== RIC8A Chaperone Ric-8A in Gallus gallus ==

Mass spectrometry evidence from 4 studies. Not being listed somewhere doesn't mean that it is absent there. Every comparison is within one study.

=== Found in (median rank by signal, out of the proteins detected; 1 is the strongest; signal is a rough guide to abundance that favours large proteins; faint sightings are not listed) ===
* brain	#1700 of 6300 (1 study)
* DT40 cells	#3500 of 6100 (1 study)
* midbrain	#3700 of 5800 (1 study)

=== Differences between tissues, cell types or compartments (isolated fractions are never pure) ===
* Gallus gallus embryo cells | migrasomes (collagen) vs cell body | 2x higher (n=3)
* Gallus gallus embryo cells | migrasomes (trypsin) vs cell body | 1.7x higher (n=2)